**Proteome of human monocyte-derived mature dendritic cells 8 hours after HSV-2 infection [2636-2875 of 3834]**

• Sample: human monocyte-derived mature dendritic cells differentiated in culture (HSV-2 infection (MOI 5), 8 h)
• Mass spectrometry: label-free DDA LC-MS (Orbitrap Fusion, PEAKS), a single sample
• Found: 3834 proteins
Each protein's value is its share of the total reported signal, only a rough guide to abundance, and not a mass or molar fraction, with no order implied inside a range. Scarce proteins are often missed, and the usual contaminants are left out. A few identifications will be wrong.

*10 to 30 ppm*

| gene name | name | organism |
| --- | --- | --- |
| A0A0B4J203 | receptor protein-tyrosine kinase | Homo sapiens |
| AACS | Acetoacetyl-CoA synthetase | Homo sapiens |
| ABCC1 | Multidrug resistance-associated protein 1 | Homo sapiens |
| ADD1 | Alpha-adducin | Homo sapiens |
| ADGRB2 | Adhesion G protein-coupled receptor B2 | Homo sapiens |
| ADI1 | Acireductone dioxygenase | Homo sapiens |
| AFTPH | Aftiphilin | Homo sapiens |
| ALDH3B1 | Aldehyde dehydrogenase family 3 member B1 | Homo sapiens |
| ANKMY2 | Ankyrin repeat and MYND domain-containing protein 2 | Homo sapiens |
| AP1G2 | AP-1 complex subunit gamma-like 2 | Homo sapiens |
| AP1S1 | AP-1 complex subunit sigma-1A | Homo sapiens |
| ARMC6 | Armadillo repeat-containing protein 6 | Homo sapiens |
| ARMH3 | Armadillo-like helical domain-containing protein 3 | Homo sapiens |
| ATAD3A | ATPase family AAA domain-containing protein 3A | Homo sapiens |
| ATP2C1 | Calcium-transporting ATPase type 2C member 1 | Homo sapiens |
| ATP6V0A2 | V-type proton ATPase 116 kDa subunit a 2 | Homo sapiens |
| ATXN2 | Ataxin-2 | Homo sapiens |
| AVL9 | Late secretory pathway protein AVL9 homolog | Homo sapiens |
| B3GAT3 | Galactosylgalactosylxylosylprotein 3-beta-glucuronosyltransferase | Homo sapiens |
| BAG5 | BAG family molecular chaperone regulator 5 | Homo sapiens |
| BAIAP2 | BAR/IMD domain-containing adapter protein 2 | Homo sapiens |
| BCAT1 | Branched-chain-amino-acid aminotransferase, cytosolic | Homo sapiens |
| BLOC1S2 | Biogenesis of lysosome-related organelles complex 1 subunit 2 | Homo sapiens |
| BRAF | Serine/threonine-protein kinase B-raf | Homo sapiens |
| BUD31 | Protein BUD31 homolog | Homo sapiens |
| C18orf8 | Regulator of MON1-CCZ1 | Homo sapiens |
| C6orf47 | Uncharacterized protein C6orf47 | Homo sapiens |
| CAMK1 | Calcium/calmodulin-dependent protein kinase type 1 | Homo sapiens |
| CAPN7 | Calpain-7 | Homo sapiens |
| CCL17 | C-C motif chemokine 17 | Homo sapiens |
| CD1A | T-cell surface glycoprotein CD1a | Homo sapiens |
| CD1C | T-cell surface glycoprotein CD1c | Homo sapiens |
| CDC73 | Parafibromin | Homo sapiens |
| CDIPT | CDP-diacylglycerol--inositol 3-phosphatidyltransferase | Homo sapiens |
| CDK7 | Cyclin-dependent kinase 7 | Homo sapiens |
| CERT1 | Ceramide transfer protein | Homo sapiens |
| CGN | Cingulin | Homo sapiens |
| CLASP2 | CLIP-associating protein 2 | Homo sapiens |
| CLIP1 | CAP-Gly domain-containing linker protein 1 | Homo sapiens |
| CLIP2 | CAP-Gly domain-containing linker protein 2 | Homo sapiens |
| CLPTM1L | Cisplatin resistance related protein CRR9p isoform CRA_c | Homo sapiens |
| CMC1 | COX assembly mitochondrial protein homolog | Homo sapiens |
| CNNM4 | Metal transporter CNNM4 | Homo sapiens |
| COMMD6 | COMM domain-containing protein 6 | Homo sapiens |
| CPSF1 | Cleavage and polyadenylation specificity factor subunit 1 | Homo sapiens |
| CPSF3 | Cleavage and polyadenylation specificity factor subunit 3 | Homo sapiens |
| CTR9 | RNA polymerase-associated protein CTR9 homolog | Homo sapiens |
| CWC15 | Spliceosome-associated protein CWC15 homolog | Homo sapiens |
| DDX19B | ATP-dependent RNA helicase DDX19B | Homo sapiens |
| DDX3Y | ATP-dependent RNA helicase DDX3Y | Homo sapiens |
| DENND1A | DENN domain-containing protein 1A | Homo sapiens |
| DENND1B | DENN domain-containing protein 1B | Homo sapiens |
| DHX16 | Pre-mRNA-splicing factor ATP-dependent RNA helicase DHX16 | Homo sapiens |
| DHX58 | ATP-dependent RNA helicase DHX58 | Homo sapiens |
| DIS3 | Exosome complex exonuclease RRP44 | Homo sapiens |
| DNAH5 | Dynein axonemal heavy chain 5 | Homo sapiens |
| DUSP22 | Dual specificity protein phosphatase 22 | Homo sapiens |
| DUT | Deoxyuridine 5'-triphosphate nucleotidohydrolase, mitochondrial | Homo sapiens |
| DYSF | Dysferlin | Homo sapiens |
| EIF4E2 | Eukaryotic translation initiation factor 4E type 2 | Homo sapiens |
| ELMOD2 | ELMO domain-containing protein 2 | Homo sapiens |
| ENG | Endoglin | Homo sapiens |
| EPB41 | EPB41 protein | Homo sapiens |
| ERLEC1 | Endoplasmic reticulum lectin 1 | Homo sapiens |
| EXOC1 | Exocyst complex component 1 | Homo sapiens |
| EXOSC1 | Exosome complex component CSL4 | Homo sapiens |
| FAM91A1 | Protein FAM91A1 | Homo sapiens |
| FBXL18 | F-box/LRR-repeat protein 18 | Homo sapiens |
| FCHSD1 | F-BAR and double SH3 domains protein 1 | Homo sapiens |
| FDXR | NADPH:adrenodoxin oxidoreductase mitochondrial | Homo sapiens |
| FES | Tyrosine-protein kinase Fes/Fps | Homo sapiens |
| GCDH | Glutaryl-CoA dehydrogenase, mitochondrial | Homo sapiens |
| GLYR1 | Putative oxidoreductase GLYR1 | Homo sapiens |
| GNL1 | Guanine nucleotide-binding protein-like 1 | Homo sapiens |
| GNPAT | Dihydroxyacetone phosphate acyltransferase | Homo sapiens |
| GOLT1B | Vesicle transport protein GOT1B | Homo sapiens |
| GRAMD4 | GRAM domain-containing protein 4 | Homo sapiens |
| GRK3 | G protein-coupled receptor kinase 3 | Homo sapiens |
| GSK3B | Glycogen synthase kinase-3 beta | Homo sapiens |
| GUK1 | Guanylate kinase | Homo sapiens |
| H0Y626 | RING-type E3 ubiquitin transferase | Homo sapiens |
| H1-0 | Histone H1.0 | Homo sapiens |
| H2BC26 | Histone H2B type 3-B | Homo sapiens |
| HDHD5 | Haloacid dehalogenase-like hydrolase domain-containing 5 | Homo sapiens |
| HEATR3 | HEAT repeat-containing protein 3 | Homo sapiens |
| HEXIM1 | Protein HEXIM1 | Homo sapiens |
| HIBCH | 3-hydroxyisobutyryl-CoA hydrolase, mitochondrial | Homo sapiens |
| HIKESHI | Protein Hikeshi | Homo sapiens |
| HSBP1 | Heat shock factor-binding protein 1 | Homo sapiens |
| HSD17B7 | 3-keto-steroid reductase/17-beta-hydroxysteroid dehydrogenase 7 | Homo sapiens |
| IRF3 | Interferon regulatory factor 3 | Homo sapiens |
| ITSN2 | Intersectin-2 | Homo sapiens |
| JUND | Transcription factor JunD | Homo sapiens |
| KDM3B | Lysine-specific demethylase 3B | Homo sapiens |
| LARP7 | La-related protein 7 | Homo sapiens |
| LDAH | Lipid droplet-associated hydrolase | Homo sapiens |
| LMAN2L | VIP36-like protein | Homo sapiens |
| LPGAT1 | Acyl-CoA:lysophosphatidylglycerol acyltransferase 1 | Homo sapiens |
| LRP1 | Prolow-density lipoprotein receptor-related protein 1 | Homo sapiens |
| LRRC57 | Leucine-rich repeat-containing protein 57 | Homo sapiens |
| LXN | Latexin | Homo sapiens |
| MADD | MAP kinase-activating death domain protein | Homo sapiens |
| MAP3K7 | Mitogen-activated protein kinase kinase kinase 7 | Homo sapiens |
| MAPK3 | Mitogen-activated protein kinase 3 | Homo sapiens |
| MAPK9 | Mitogen-activated protein kinase 9 | Homo sapiens |
| MARK2 | Non-specific serine/threonine protein kinase | Homo sapiens |
| MCM2 | DNA helicase | Homo sapiens |
| MCU | Calcium uniporter protein mitochondrial | Homo sapiens |
| MEAK7 | MTOR-associated protein MEAK7 | Homo sapiens |
| METAP1 | Methionine aminopeptidase 1 | Homo sapiens |
| MIA3 | Transport and Golgi organization protein 1 homolog | Homo sapiens |
| MLEC | Malectin | Homo sapiens |
| MON1B | Vacuolar fusion protein MON1 homolog B | Homo sapiens |
| MPST | 3-mercaptopyruvate sulfurtransferase | Homo sapiens |
| MRI1 | Methylthioribose-1-phosphate isomerase | Homo sapiens |
| MRPL14 | Large ribosomal subunit protein uL14m | Homo sapiens |
| MRPL41 | Large ribosomal subunit protein mL41 | Homo sapiens |
| MRPS25 | Small ribosomal subunit protein mS25 | Homo sapiens |
| MRPS30 | Large ribosomal subunit protein mL65 | Homo sapiens |
| MRPS34 | Small ribosomal subunit protein mS34 | Homo sapiens |
| MYCBP2 | E3 ubiquitin-protein ligase MYCBP2 | Homo sapiens |
| MYL6B | Myosin light chain 6B | Homo sapiens |
| NAIP | Baculoviral IAP repeat-containing protein 1 | Homo sapiens |
| NBEAL2 | Neurobeachin-like protein 2 | Homo sapiens |
| NCOA3 | Nuclear receptor coactivator 3 | Homo sapiens |
| NELFB | Negative elongation factor B | Homo sapiens |
| NFKBIB | NF-kappa-B inhibitor beta | Homo sapiens |
| NFYA | Nuclear transcription factor Y subunit alpha | Homo sapiens |
| NHP2 | H/ACA ribonucleoprotein complex subunit 2 | Homo sapiens |
| NLN | Neurolysin, mitochondrial | Homo sapiens |
| NQO2 | Ribosyldihydronicotinamide dehydrogenase [quinone] | Homo sapiens |
| NUDCD3 | NudC domain-containing protein 3 | Homo sapiens |
| NUDT3 | Diphosphoinositol polyphosphate phosphohydrolase 1 | Homo sapiens |
| NUMB | Protein numb homolog | Homo sapiens |
| NUP160 | Nuclear pore complex protein Nup160 | Homo sapiens |
| NUP210 | Nuclear pore membrane glycoprotein 210 | Homo sapiens |
| NUP214 | Nuclear pore complex protein Nup214 | Homo sapiens |
| NUP58 | Nucleoporin p58/p45 | Homo sapiens |
| OSBPL11 | Oxysterol-binding protein-related protein 11 | Homo sapiens |
| OTUD6B | Deubiquitinase OTUD6B | Homo sapiens |
| OXA1L | Mitochondrial inner membrane protein OXA1L | Homo sapiens |
| PAN3 | PAN2-PAN3 deadenylation complex subunit PAN3 | Homo sapiens |
| PAPSS1 | Bifunctional 3'-phosphoadenosine 5'-phosphosulfate synthase 1 | Homo sapiens |
| PARP12 | Protein mono-ADP-ribosyltransferase PARP12 | Homo sapiens |
| PARP14 | Poly(ADP-ribose) polymerase family member 14 | Homo sapiens |
| PATL1 | Protein PAT1 homolog 1 | Homo sapiens |
| PDLIM2 | PDZ and LIM domain protein 2 | Homo sapiens |
| PFKFB4 | 6-phosphofructo-2-kinase/fructose-2 6-bisphosphatase 4 | Homo sapiens |
| PGAM5 | Serine/threonine-protein phosphatase PGAM5, mitochondrial | Homo sapiens |
| PHACTR2 | Phosphatase and actin regulator | Homo sapiens |
| PI4KA | Phosphatidylinositol 4-kinase alpha | Homo sapiens |
| PIK3AP1 | Phosphoinositide 3-kinase adapter protein 1 | Homo sapiens |
| PIK3CD | Phosphatidylinositol 4 5-bisphosphate 3-kinase catalytic subunit delta isoform | Homo sapiens |
| PIK3CG | Phosphatidylinositol 4,5-bisphosphate 3-kinase catalytic subunit gamma isoform | Homo sapiens |
| PIK3R5 | Phosphoinositide 3-kinase regulatory subunit 5 | Homo sapiens |
| PIN4 | Peptidyl-prolyl cis-trans isomerase NIMA-interacting 4 | Homo sapiens |
| PITHD1 | PITH domain-containing protein 1 | Homo sapiens |
| PLEKHA5 | PLEKHA5 protein | Homo sapiens |
| PLXNA1 | Plexin-A1 | Homo sapiens |
| PNKD | Probable thioesterase PNKD | Homo sapiens |
| POLG | DNA polymerase subunit gamma-1 | Homo sapiens |
| POLR2B | DNA-directed RNA polymerase subunit beta | Homo sapiens |
| POU2F1 | POU domain protein | Homo sapiens |
| PPFIA1 | Liprin-alpha-1 | Homo sapiens |
| PPP1R12C | Protein phosphatase 1 regulatory subunit 12C | Homo sapiens |
| PPP2R5E | Serine/threonine-protein phosphatase 2A 56 kDa regulatory subunit epsilon isoform | Homo sapiens |
| PPP3R1 | Calcineurin subunit B type 1 | Homo sapiens |
| PPP4R1 | Serine/threonine-protein phosphatase 4 regulatory subunit 1 | Homo sapiens |
| PPTC7 | Protein phosphatase PTC7 homolog | Homo sapiens |
| PRAG1 | Inactive tyrosine-protein kinase PRAG1 | Homo sapiens |
| PRP4K | Serine/threonine-protein kinase PRP4 homolog | Homo sapiens |
| PSMG1 | Proteasome assembly chaperone 1 | Homo sapiens |
| RABEP2 | Rab GTPase-binding effector protein 2 | Homo sapiens |
| RABL6 | Rab-like protein 6 | Homo sapiens |
| RBM17 | Splicing factor 45 | Homo sapiens |
| RIPK1 | Receptor-interacting serine/threonine-protein kinase 1 | Homo sapiens |
| RPAP3 | RNA polymerase II-associated protein 3 | Homo sapiens |
| RPIA | Ribose-5-phosphate isomerase | Homo sapiens |
| RRP9 | U3 small nucleolar RNA-interacting protein 2 | Homo sapiens |
| RYBP | RING1 and YY1-binding protein | Homo sapiens |
| S100A13 | Protein S100-A13 | Homo sapiens |
| SBF1 | Myotubularin-related protein 5 | Homo sapiens |
| SHC1 | SHC-transforming protein 1 | Homo sapiens |
| SHMT1 | Serine hydroxymethyltransferase, cytosolic | Homo sapiens |
| SIN3A | Paired amphipathic helix protein Sin3a | Homo sapiens |
| SKIC3 | Superkiller complex protein 3 | Homo sapiens |
| SLC27A4 | Long-chain fatty acid transport protein 4 | Homo sapiens |
| SLC66A3 | Solute carrier family 66 member 3 | Homo sapiens |
| SMARCA2 | SWI/SNF-related matrix-associated actin-dependent regulator of chromatin subfamily A member 2 | Homo sapiens |
| SMG1 | Serine/threonine-protein kinase SMG1 | Homo sapiens |
| SNW1 | SNW domain-containing protein 1 | Homo sapiens |
| SNX15 | Sorting nexin-15 | Homo sapiens |
| SRM | Spermidine synthase | Homo sapiens |
| SSH3 | Protein phosphatase Slingshot homolog 3 | Homo sapiens |
| STAG2 | Cohesin subunit SA-2 | Homo sapiens |
| STAMBP | STAM-binding protein | Homo sapiens |
| SUN2 | SUN domain-containing protein 2 | Homo sapiens |
| SYNRG | Synergin gamma | Homo sapiens |
| TANGO2 | Transport and Golgi organization protein 2 homolog | Homo sapiens |
| TBC1D8 | TBC1 domain family member 8 | Homo sapiens |
| TBL1XR1 | F-box-like/WD repeat-containing protein TBL1XR1 | Homo sapiens |
| TFCP2 | Alpha-globin transcription factor CP2 | Homo sapiens |
| THOC6 | THO complex subunit 6 | Homo sapiens |
| TIAM1 | Rho guanine nucleotide exchange factor TIAM1 | Homo sapiens |
| TMEM192 | Transmembrane protein 192 | Homo sapiens |
| TMEM41A | Transmembrane protein 41A | Homo sapiens |
| TMPIT | Transmembrane protein 120A | Homo sapiens |
| TNIP2 | TNFAIP3-interacting protein 2 | Homo sapiens |
| TOR3A | Torsin-3A | Homo sapiens |
| TP53BP1 | TP53-binding protein 1 | Homo sapiens |
| TRAPPC10 | Trafficking protein particle complex subunit 10 | Homo sapiens |
| TRAPPC4 | Trafficking protein particle complex subunit 4 | Homo sapiens |
| TRMT1L | tRNA (guanine(27)-N(2))-dimethyltransferase | Homo sapiens |
| TUBGCP2 | Gamma-tubulin complex component 2 | Homo sapiens |
| TWF1 | Twinfilin-1 | Homo sapiens |
| TXNDC9 | Thioredoxin domain-containing protein 9 | Homo sapiens |
| TXNL4A | Thioredoxin-like protein 4A | Homo sapiens |
| UBE2H | Ubiquitin-conjugating enzyme E2 H | Homo sapiens |
| UBE2O | (E3-independent) E2 ubiquitin-conjugating enzyme | Homo sapiens |
| UBL4A | Ubiquitin-like protein 4A | Homo sapiens |
| UBR2 | E3 ubiquitin-protein ligase UBR2 | Homo sapiens |
| UCHL1 | Ubiquitin carboxyl-terminal hydrolase isozyme L1 | Homo sapiens |
| UL14 | Tegument protein UL14 | Human herpesvirus 1 |
| UL52 | DNA primase | Human herpesvirus 1 |
| USP47 | Ubiquitin carboxyl-terminal hydrolase 47 | Homo sapiens |
| VCPIP1 | Deubiquitinating protein VCPIP1 | Homo sapiens |
| VIPAS39 | Spermatogenesis-defective protein 39 homolog | Homo sapiens |
| VPS35L | VPS35 endosomal protein-sorting factor-like | Homo sapiens |
| VPS37A | Vacuolar protein sorting-associated protein 37A | Homo sapiens |
| WDR48 | WD repeat-containing protein 48 | Homo sapiens |
| WDR77 | Methylosome protein WDR77 | Homo sapiens |
| XPO4 | Exportin-4 | Homo sapiens |
| XPOT | Exportin-T | Homo sapiens |
| XXYLT1 | Xyloside xylosyltransferase 1 | Homo sapiens |
| YBX1 | Y-box-binding protein 1 | Homo sapiens |
| ZC3H7B | Zinc finger CCCH domain-containing protein 7B | Homo sapiens |
| ZFR | Zinc finger RNA-binding protein | Homo sapiens |
| ZFYVE1 | Zinc finger FYVE domain-containing protein 1 | Homo sapiens |
| ZMIZ1 | Zinc finger MIZ domain-containing protein 1 | Homo sapiens |
| ZNFX1 | NFX1-type zinc finger-containing protein 1 | Homo sapiens |